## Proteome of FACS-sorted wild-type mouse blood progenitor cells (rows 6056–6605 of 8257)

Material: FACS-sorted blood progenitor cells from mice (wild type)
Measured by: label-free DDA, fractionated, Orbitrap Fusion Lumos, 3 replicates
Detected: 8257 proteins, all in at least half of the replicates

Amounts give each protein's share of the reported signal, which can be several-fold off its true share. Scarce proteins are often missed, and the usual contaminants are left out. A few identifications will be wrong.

Tmem9b | 4.8 ppm
Ube2j1 | 4.8 ppm
Lipa | 4.8 ppm
Tex264 | 4.8 ppm
Trappc10 | 4.8 ppm
Plcb4 | 4.8 ppm
Tubgcp5 | 4.8 ppm
Zbtb44 | 4.8 ppm
Runx3 | 4.8 ppm
Tefm | 4.8 ppm
Tf | 4.8 ppm
Znf319 | 4.8 ppm
Mtrr | 4.8 ppm
Pbxip1 | 4.8 ppm
Ears2 | 4.8 ppm
Magi3 | 4.8 ppm
Phf20 | 4.8 ppm
Obsl1 | 4.8 ppm
Cers6 | 4.8 ppm
Daglb | 4.8 ppm
Uxt | 4.8 ppm
Tomm6 | 4.8 ppm
Pop7 | 4.8 ppm
Mttp | 4.8 ppm
Spryd7 | 4.7 ppm
Cd84 | 4.7 ppm
Rpgrip1l | 4.7 ppm
Fgd5 | 4.7 ppm
Rab3il1 | 4.7 ppm
Dtnbp1 | 4.7 ppm
Dync2i2 | 4.7 ppm
Tprn | 4.7 ppm
Iqcb1 | 4.7 ppm
Tmtc3 | 4.7 ppm
Klhl22 | 4.7 ppm
Aadac | 4.7 ppm
Shank3 | 4.7 ppm
Ogfrl1 | 4.7 ppm
Mospd3 | 4.7 ppm
Ccdc127 | 4.7 ppm
Nf1 | 4.7 ppm
Poc5 | 4.7 ppm
Slc25a17 | 4.6 ppm
Cramp1 | 4.6 ppm
Cbx6 | 4.6 ppm
S100a10 | 4.6 ppm
Tor2a | 4.6 ppm
Golm2 | 4.6 ppm
Zc2hc1a | 4.6 ppm
Bmi1 | 4.6 ppm
Ccdc14 | 4.6 ppm
Itprip | 4.6 ppm
Cradd | 4.6 ppm
Kctd20 | 4.6 ppm
Cdk5rap1 | 4.6 ppm
Uqcc4 | 4.6 ppm
Atp23 | 4.6 ppm
Arhgap12 | 4.6 ppm
Snx7 | 4.6 ppm
Aptx | 4.6 ppm
Znf318 | 4.6 ppm
Dcxr | 4.6 ppm
Prr14 | 4.6 ppm
Myo9a | 4.6 ppm
Pick1 | 4.6 ppm
Wrap53 | 4.6 ppm
Tbc1d2 | 4.6 ppm
Sphk2 | 4.6 ppm
Mmab | 4.6 ppm
Ngrn | 4.5 ppm
Zbtb21 | 4.5 ppm
Nudt1 | 4.5 ppm
Fbxo42 | 4.5 ppm
Plp2 | 4.5 ppm
Gab2 | 4.5 ppm
Tbc1d23 | 4.5 ppm
Kdm8 | 4.5 ppm
Zfp266 | 4.5 ppm
Cox10 | 4.5 ppm
Ccdc77 | 4.5 ppm
Pnpla6 | 4.5 ppm
Mrpl51 | 4.5 ppm
Neurl4 | 4.5 ppm
Mindy3 | 4.5 ppm
Shfl | 4.5 ppm
Brwd3 | 4.5 ppm
Tbc1d8b | 4.5 ppm
Med18 | 4.5 ppm
Tyw3 | 4.5 ppm
Zcchc2 | 4.5 ppm
Stau2 | 4.5 ppm
Rbbp8 | 4.5 ppm
Mrm1 | 4.5 ppm
Rala | 4.5 ppm
Ddx59 | 4.5 ppm
Wwox | 4.5 ppm
Fuca1 | 4.5 ppm
Mospd2 | 4.5 ppm
Oma1 | 4.5 ppm
Tank | 4.5 ppm
Rap1gap2 | 4.4 ppm
Alkbh1 | 4.4 ppm
Ndrg1 | 4.4 ppm
Mettl15 | 4.4 ppm
Ark2n | 4.4 ppm
Rnf115 | 4.4 ppm
Hif1an | 4.4 ppm
Tjap1 | 4.4 ppm
Maob | 4.4 ppm
Nrip1 | 4.4 ppm
Vgll4 | 4.4 ppm
Usp42 | 4.4 ppm
Cercam | 4.4 ppm
Lmbr1 | 4.4 ppm, detected in 2 of 3
Homez | 4.4 ppm
Stk16 | 4.4 ppm
Rgl2 | 4.4 ppm
Map3k2 | 4.4 ppm
Chst12 | 4.4 ppm
Zswim8 | 4.4 ppm
Dgcr6 | 4.4 ppm
Lrrc8a | 4.4 ppm
Ltb4r | 4.4 ppm
Ammecr1 | 4.4 ppm
Mtrf1l | 4.4 ppm
Dennd3 | 4.4 ppm
Fbxl18 | 4.4 ppm
Zcchc10 | 4.3 ppm
Fbxo6 | 4.3 ppm
Dennd5a | 4.3 ppm
Bloc1s4 | 4.3 ppm
Eef1akmt4 | 4.3 ppm
Rnf130 | 4.3 ppm
Mink1 | 4.3 ppm
Utp14b | 4.3 ppm
Taf3 | 4.3 ppm
Akap11 | 4.3 ppm
Wasl | 4.3 ppm
Renbp | 4.3 ppm
Srebf2 | 4.3 ppm
Vps13d | 4.3 ppm
Gamt | 4.3 ppm
Inppl1 | 4.3 ppm
Mterf4 | 4.3 ppm
Rfxap | 4.3 ppm
Trit1 | 4.3 ppm
Slc2a3 | 4.3 ppm
Gramd4 | 4.3 ppm
Alg1 | 4.3 ppm
Ccdc186 | 4.3 ppm
Junb | 4.3 ppm
Tom1l2 | 4.3 ppm
Rtel1 | 4.3 ppm
Bod1 | 4.3 ppm
Znf568 | 4.2 ppm
Nus1 | 4.2 ppm
Ap4s1 | 4.2 ppm
Q9CRW3 – UPF0538 protein C2orf76 homolog | 4.2 ppm
Abcg1 | 4.2 ppm
Fgg | 4.2 ppm
Mtres1 | 4.2 ppm
Susd1 | 4.2 ppm
B3GNT2 | 4.2 ppm
Slc30a7 | 4.2 ppm
Polk | 4.2 ppm
Zfat | 4.2 ppm
Borcs6 | 4.2 ppm
Bnip2 | 4.2 ppm
Erf | 4.2 ppm
Alkbh7 | 4.2 ppm
Fuca2 | 4.2 ppm
Ssh1 | 4.2 ppm
Bcorl1 | 4.2 ppm
Lrrc1 | 4.2 ppm
Lrrk2 | 4.2 ppm
Ehd3 | 4.1 ppm
Cant1 | 4.1 ppm
Filip1l | 4.1 ppm
Sh3bp2 | 4.1 ppm
Crtc1 | 4.1 ppm
Znf518a | 4.1 ppm
Saraf | 4.1 ppm
Prkcq | 4.1 ppm
Ripk2 | 4.1 ppm
Lsm11 | 4.1 ppm
Cry2 | 4.1 ppm
Ube2b | 4.1 ppm
Fan1 | 4.1 ppm
Rapgef2 | 4.1 ppm
Lbh | 4.1 ppm
Yif1a | 4.1 ppm
Zfp429 | 4.1 ppm
Ttr | 4 ppm
Armc5 | 4 ppm
Rfx3 | 4 ppm
Foxn3 | 4 ppm
Nudt19 | 4 ppm
Met | 4 ppm
Snapc4 | 4 ppm
Trdmt1 | 4 ppm
Gdpgp1 | 4 ppm
Fam241a | 4 ppm
Iftap | 4 ppm
Taf1a | 4 ppm
Ksr1 | 4 ppm
Pias3 | 4 ppm
Tgfbr1 | 4 ppm
Sigirr | 4 ppm
Lpgat1 | 4 ppm
Mvk | 4 ppm
Zgrf1 | 4 ppm
Inpp5f | 4 ppm
Poli | 4 ppm
Gatad1 | 4 ppm
Ndufaf8 | 4 ppm
Chmp1b1 | 4 ppm, detected in 2 of 3
Jak2 | 4 ppm
Rnf4 | 4 ppm
Il2rg | 4 ppm
Clcn7 | 4 ppm
Lrrc45 | 4 ppm
Tdg | 4 ppm
Ctla2a | 4 ppm
Nek6 | 4 ppm
Pigq | 4 ppm
Abcb1b | 4 ppm
Slf2 | 4 ppm
Cab39l | 3.9 ppm
Sdccag8 | 3.9 ppm
Gba2 | 3.9 ppm
Taf1b | 3.9 ppm
L3mbtl2 | 3.9 ppm
Dtwd2 | 3.9 ppm
Bbx | 3.9 ppm
Vkorc1l1 | 3.9 ppm
Wdr20 | 3.9 ppm
Asap2 | 3.9 ppm
Stk11ip | 3.9 ppm
Ubac2 | 3.9 ppm
Foxo3 | 3.9 ppm
Pias2 | 3.9 ppm
Fxyd5 | 3.9 ppm
Igf2 | 3.9 ppm
Vcam1 | 3.9 ppm
Dpp7 | 3.9 ppm
Hps1 | 3.9 ppm
Pmm1 | 3.9 ppm
Trim59 | 3.9 ppm
Polg | 3.9 ppm
U2af1l4 | 3.9 ppm
Bnip3l | 3.8 ppm
Usp30 | 3.8 ppm
Fastkd1 | 3.8 ppm
Cenps | 3.8 ppm
Cxcr4 | 3.8 ppm
Rdh14 | 3.8 ppm
Klhl25 | 3.8 ppm
Tm9sf1 | 3.8 ppm
Epsti1 | 3.8 ppm
Prom1 | 3.8 ppm
Ece1 | 3.8 ppm
Rras2 | 3.8 ppm
Bltp1 | 3.8 ppm
Esrra | 3.8 ppm
Slc25a46 | 3.8 ppm
Sos2 | 3.8 ppm
Zmym5 | 3.8 ppm
Pex13 | 3.8 ppm
Bdp1 | 3.8 ppm
Ift88 | 3.8 ppm
Znf277 | 3.8 ppm
Slc12a7 | 3.8 ppm
Alg9 | 3.8 ppm
Atp7a | 3.8 ppm
Ap4m1 | 3.8 ppm
Clptm1l | 3.8 ppm
Qsox2 | 3.8 ppm
Znhit1 | 3.8 ppm
Ip6k1 | 3.8 ppm
Il17ra | 3.8 ppm
Tpmt | 3.8 ppm
Atg10 | 3.8 ppm
Itgb2l | 3.8 ppm
Pdzd11 | 3.8 ppm
Sgpp1 | 3.8 ppm
Zscan26 | 3.7 ppm
Dgkg | 3.7 ppm
Pvr | 3.7 ppm
Tfcp2 | 3.7 ppm
Sft2d3 | 3.7 ppm
Maml1 | 3.7 ppm
Sqle | 3.7 ppm
Mgmt | 3.7 ppm
Kat14 | 3.7 ppm
Trpm7 | 3.7 ppm
Plekhg3 | 3.7 ppm
Mplkip | 3.7 ppm
G6pc3 | 3.7 ppm
Ppfibp2 | 3.7 ppm
Amot | 3.7 ppm
Fibp | 3.7 ppm
Tpcn1 | 3.7 ppm
Hist2h2aa1/H2ac20 | 3.7 ppm
Ten1 | 3.7 ppm
Ski | 3.7 ppm
Lrrc20 | 3.7 ppm
Ipo13 | 3.7 ppm
Atp13a2 | 3.7 ppm
Unc93b1 | 3.7 ppm
Tsc22d2 | 3.7 ppm
Ttc32 | 3.7 ppm
Hdac10 | 3.7 ppm
Rnf14 | 3.7 ppm
Mul1 | 3.7 ppm
Xrcc4 | 3.7 ppm
Eme1 | 3.7 ppm
Hebp1 | 3.7 ppm
Tepsin | 3.7 ppm
Rpp21 | 3.7 ppm
Dhrs3 | 3.7 ppm
Pex16 | 3.7 ppm
Mon1b | 3.7 ppm
Fbxl3 | 3.7 ppm
Zfp433 | 3.7 ppm
Fam3a | 3.7 ppm
Lgals3 | 3.7 ppm
Mcts2 | 3.6 ppm
Gfap | 3.6 ppm
Zfyve27 | 3.6 ppm
Nckap1 | 3.6 ppm
Glmp | 3.6 ppm
Cln5 | 3.6 ppm
Lmf1 | 3.6 ppm
Cdk10 | 3.6 ppm
Nab1 | 3.6 ppm
Klhl11 | 3.6 ppm
Egfl7 | 3.6 ppm
Lima1 | 3.6 ppm
Lclat1 | 3.6 ppm
Znf768 | 3.6 ppm
Aida | 3.6 ppm
Dach1 | 3.6 ppm
Zdhhc20 | 3.6 ppm
Yipf5 | 3.6 ppm
Yaf2 | 3.6 ppm
Pnkd | 3.6 ppm
Phykpl | 3.6 ppm
Ino80d | 3.6 ppm
Spidr | 3.6 ppm
Fam83d | 3.6 ppm
Arl8a | 3.6 ppm
Agpat2 | 3.6 ppm
Nthl1 | 3.6 ppm
Arln | 3.6 ppm
Dennd11 | 3.6 ppm
Pex26 | 3.6 ppm
Ccdc8 | 3.6 ppm
Tapbpl | 3.6 ppm
Gnptg | 3.6 ppm
Vma12 | 3.6 ppm
Gprasp3 | 3.6 ppm
Ahsp | 3.6 ppm
Cdyl2 | 3.6 ppm
Evi2a | 3.6 ppm
Klhdc3 | 3.6 ppm
Nemp1 | 3.5 ppm
Fbxl6 | 3.5 ppm
Zfp809 | 3.5 ppm
Mrpl34 | 3.5 ppm
Rpusd3 | 3.5 ppm
Slc9a1 | 3.5 ppm
Wrap73 | 3.5 ppm
Ccnd3 | 3.5 ppm
Tinf2 | 3.5 ppm
Ceacam1 | 3.5 ppm
Ttll4 | 3.5 ppm
Fuom | 3.5 ppm
Sc5d | 3.5 ppm
Fgd4 | 3.5 ppm
Znf521 | 3.5 ppm
Gpcpd1 | 3.5 ppm
Pld3 | 3.5 ppm
C2cd2 | 3.5 ppm
Zcchc4 | 3.5 ppm
Trim35 | 3.5 ppm
Tacc2 | 3.5 ppm
P2rx1 | 3.5 ppm
Slc35e1 | 3.5 ppm
Neil3 | 3.5 ppm
Zfp280b | 3.5 ppm
Pmfbp1 | 3.5 ppm, detected in 2 of 3
Rnf123 | 3.5 ppm
Dhdds | 3.5 ppm
Clec7a | 3.5 ppm
Mrpl52 | 3.5 ppm
Rsrp1 | 3.5 ppm
Phldb3 | 3.4 ppm
Eapp | 3.4 ppm
Rap2b | 3.4 ppm
Tmem256 | 3.4 ppm
Slfn2 | 3.4 ppm
Sugp2 | 3.4 ppm
Poglut3 | 3.4 ppm
Cep44 | 3.4 ppm
Rps6ka4 | 3.4 ppm
Pknox1 | 3.4 ppm
Zbtb17 | 3.4 ppm
Mettl27 | 3.4 ppm
Cxxc5 | 3.4 ppm
Fbrs | 3.4 ppm
Dlg3 | 3.4 ppm
Pea15 | 3.4 ppm
Scap | 3.4 ppm
Bloc1s3 | 3.4 ppm
Mpdz | 3.4 ppm
Fbxl8 | 3.4 ppm
Stx16 | 3.4 ppm
Trip6 | 3.4 ppm
Csf2rb | 3.4 ppm
Suv39h2 | 3.4 ppm
Tec | 3.4 ppm
Aatk | 3.4 ppm
Sac3d1 | 3.4 ppm
Mutyh | 3.4 ppm
Mlf2 | 3.4 ppm
Ctnna2 | 3.4 ppm
Mdm4 | 3.3 ppm
Mtss1 | 3.3 ppm
Yipf3 | 3.3 ppm
Thnsl1 | 3.3 ppm
Ampd3 | 3.3 ppm
Ubox5 | 3.3 ppm
Siah1b | 3.3 ppm
Pacs2 | 3.3 ppm
Ccdc174 | 3.3 ppm
Mcur1 | 3.3 ppm
Trim44 | 3.3 ppm
Hhex | 3.3 ppm
Ttc28 | 3.3 ppm
Eno3 | 3.3 ppm
Ing5 | 3.3 ppm
Slc39a11 | 3.3 ppm
Spindoc | 3.3 ppm
Ccdc125 | 3.3 ppm
Ctdsp1 | 3.3 ppm
Eng | 3.3 ppm
Rnf111 | 3.3 ppm
Rlig1 | 3.3 ppm
Mgrn1 | 3.3 ppm
Zfp444 | 3.3 ppm
Fhip2b | 3.3 ppm
Cracd | 3.3 ppm
Trpm1 | 3.3 ppm, detected in 2 of 3
Ncoa4 | 3.3 ppm
Cspp1 | 3.3 ppm
Ttc14 | 3.3 ppm
Pi4k2b | 3.3 ppm
Ctss | 3.3 ppm
Parp12 | 3.3 ppm
Nt5dc3 | 3.2 ppm
Mospd1 | 3.2 ppm
Ric8b | 3.2 ppm
Vps37a | 3.2 ppm
Gxylt1 | 3.2 ppm
Exd2 | 3.2 ppm
Rmnd1 | 3.2 ppm
Nos1ap | 3.2 ppm
Fbxo45 | 3.2 ppm
Smurf2 | 3.2 ppm
Mrps33 | 3.2 ppm
Parp4 | 3.2 ppm
Sufu | 3.2 ppm
Dvl3 | 3.2 ppm
Slc30a6 | 3.2 ppm
Traf3 | 3.2 ppm
Fbxo5 | 3.2 ppm
Gfi1b | 3.2 ppm
Stard3 | 3.2 ppm
Mettl25 | 3.2 ppm
Ift172 | 3.2 ppm
Zfyve1 | 3.2 ppm
Trappc2b | 3.2 ppm
Ipcef1 | 3.2 ppm
Pals1 | 3.2 ppm
Fbxo21 | 3.2 ppm
Uqcc3 | 3.2 ppm
Enah | 3.2 ppm
Dpy19l3 | 3.2 ppm
Zc3h10 | 3.2 ppm
Alkbh4 | 3.2 ppm
Dapk3 | 3.2 ppm
Adat3 | 3.2 ppm
Rogdi | 3.2 ppm
Pde4a | 3.2 ppm
Dusp23 | 3.1 ppm
Camkk1 | 3.1 ppm
Nbr1 | 3.1 ppm
Usp45 | 3.1 ppm
Tifa | 3.1 ppm
Cfp | 3.1 ppm
Bmx | 3.1 ppm
Paip2b | 3.1 ppm
Nrp1 | 3.1 ppm
Msantd2 | 3.1 ppm
Nfat5 | 3.1 ppm
Pxylp1 | 3.1 ppm
Ift74 | 3.1 ppm
Znf271 | 3.1 ppm
Naa80 | 3.1 ppm
Nol4l | 3.1 ppm
Zbtb40 | 3.1 ppm
Snx29 | 3.1 ppm
Sh3bp5l | 3.1 ppm
Ifitm2 | 3.1 ppm
Tomm7 | 3.1 ppm
Kics2 | 3.1 ppm
Fem1aa | 3.1 ppm
Rnf135 | 3.1 ppm
Zfp101 | 3.1 ppm
Slx4ip | 3.1 ppm
Rbfox2 | 3.1 ppm
Gja1 | 3.1 ppm, detected in 2 of 3
Lpin2 | 3.1 ppm
Gpam | 3.1 ppm
Kdm4c | 3.1 ppm
Them6 | 3.1 ppm
Acp2 | 3.1 ppm
Pptc7 | 3.1 ppm
Tmem126b | 3.1 ppm
Mtrf1 | 3.1 ppm
Slc30a9 | 3.1 ppm
Mex3c | 3.1 ppm
Lgmn | 3.1 ppm
Usp40 | 3.1 ppm
Gchfr | 3.1 ppm
Ap3s2 | 3.1 ppm
Per1 | 3.1 ppm
Ern1 | 3.1 ppm
Acy3 | 3 ppm
Fam20b | 3 ppm
Ube3b | 3 ppm
Armcx2 | 3 ppm
Dus2 | 3 ppm
Rmi2 | 3 ppm
Palb2 | 3 ppm
Kif18a | 3 ppm
Etv3 | 3 ppm
Ppp2r3c | 3 ppm
Aff1 | 3 ppm
Itgb3bp | 3 ppm